# TCDM_08209 (Uncharacterized protein), Trypanosoma cruzi

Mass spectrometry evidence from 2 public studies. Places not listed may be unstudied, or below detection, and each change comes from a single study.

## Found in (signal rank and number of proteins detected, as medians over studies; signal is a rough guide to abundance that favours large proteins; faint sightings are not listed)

- cultured cells | rank 1800 of 3400 (2 studies, 1600 to 2000)
- cultured cells (Trypanosoma cruzi with Rattus norvegicus) | rank 1900 of 3100 (1 study)

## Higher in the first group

- Trypanosoma cruzi Sylvio X10 metacyclic trypomastigotes purified from culture vs Trypanosoma cruzi Sylvio X10 epimastigotes from axenic culture; metacyclic trypomastigotes vs epimastigotes: 1.6-fold (n=4)
- Trypanosoma cruzi Sylvio X10 cell culture-derived trypomastigotes from infected H9-C2 cardiomyocyte cultures vs Trypanosoma cruzi Sylvio X10 epimastigotes from axenic culture; cell-derived trypomastigotes vs epimastigotes: 2.3-fold (n=4)